**SPAC3G6.07 Uncharacterized protein C3G6.07, Schizosaccharomyces pombe**

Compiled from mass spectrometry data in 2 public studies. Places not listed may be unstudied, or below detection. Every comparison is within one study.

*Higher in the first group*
• Schizosaccharomyces pombe whole-cell lysates | phosphate-free medium for 4 h vs before starvation | 3.8×
• Schizosaccharomyces pombe whole-cell lysates | phosphate-free medium for 8 h vs before starvation | 7.8×
• Schizosaccharomyces pombe whole-cell lysates | phosphate-free medium for 12 h vs before starvation | 10×
• Schizosaccharomyces pombe whole-cell lysates | phosphate-free medium for 24 h vs before starvation | 13×
• culture medium of Schizosaccharomyces pombe cells grown in defined synthetic medium for 12 h | phosphate starvation for 12 h vs phosphate-replete medium | 7.4× (n=3)